PP_0282, Amino acid ABC transporter, periplasmic amino acid-binding protein, Pseudomonas putida

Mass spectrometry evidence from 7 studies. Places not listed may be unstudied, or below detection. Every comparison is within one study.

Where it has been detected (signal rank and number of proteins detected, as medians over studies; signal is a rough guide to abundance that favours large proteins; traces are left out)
cultured cells: rank 390 of 1800 (7 studies, 250 to 960)

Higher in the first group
gacA deletion vs parent strain, in engineered Pseudomonas putida KT2440 strain 2162 cells: 1.6x (n=4)

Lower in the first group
glucose with acetate vs glucose alone, in Pseudomonas putida KT2440 wild-type strain cultures: 22x (n=3)
48 h vs 8 h in deepwell plates, in Pseudomonas putida KT2440 engineered strain 2595: 4.1x (n=3)
acetate-evolved clone vs parental strain, both grown in 100 mM acetate, in genome-reduced Pseudomonas putida KT2440 SEM1.4 cells grown on acetate minimal medium: 5.3x (n=4)